**Drosophila melanogaster CG2065, CG2065, isoform A**

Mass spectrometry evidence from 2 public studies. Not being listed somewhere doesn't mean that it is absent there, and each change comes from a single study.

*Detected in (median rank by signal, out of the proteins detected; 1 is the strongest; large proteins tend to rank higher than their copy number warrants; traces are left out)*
S2R+ cells  #790 of 4200 (1 study)
head  #3300 of 5300 (1 study)

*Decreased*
Drosophila S2R+ cells | Fl(2)d knockdown vs lacZ control knockdown | 1.6× (n=4)